Title: Cytochrome bd-II ubiquinol oxidase subunit 1 (appC), Escherichia coli

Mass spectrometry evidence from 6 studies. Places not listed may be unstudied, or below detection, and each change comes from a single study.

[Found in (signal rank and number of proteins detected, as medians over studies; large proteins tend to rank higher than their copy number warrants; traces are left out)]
• cultured cells (Escherichia coli with Eggerthella lenta) [rank 650 of 1300 (1 study)]

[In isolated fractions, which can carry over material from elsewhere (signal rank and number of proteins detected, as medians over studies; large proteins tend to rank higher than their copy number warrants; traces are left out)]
• cultured cells, protein aggregates [rank 470 of 2400 (1 study)]

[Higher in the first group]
• fur ryhB double deletion vs wild type, anaerobic growth — uropathogenic Escherichia coli CFT073 cells grown in MOPS glucose minimal medium — 9.9-fold (n=3)
• lyophilized vs flash-frozen cell pellets before bead-beating — cultured Escherichia coli K-12 MG1655 cells grown in LB broth — 4.3-fold (n=5)

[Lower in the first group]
• editing-deficient IleRS vs wild-type IleRS, both with clpB deletion and valine added — Escherichia coli K-12 cells — quantified only in wt Val (n=4)
• fur deletion vs wild type, anaerobic growth — Escherichia coli K-12 MG1655 cells grown in MOPS glucose minimal medium — 14-fold (n=3)
• cystobactamid-resistant mutant vs wild type — Escherichia coli clinical isolate 2 cultured to early stationary phase — 1.7-fold (n=4)

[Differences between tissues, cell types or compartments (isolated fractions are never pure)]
• Tris/Triton X-100-soluble fraction vs Tris-soluble fraction — Escherichia coli K-12 MG1655 cells grown in LB to early stationary phase — quantified only in Triton-soluble (n=3)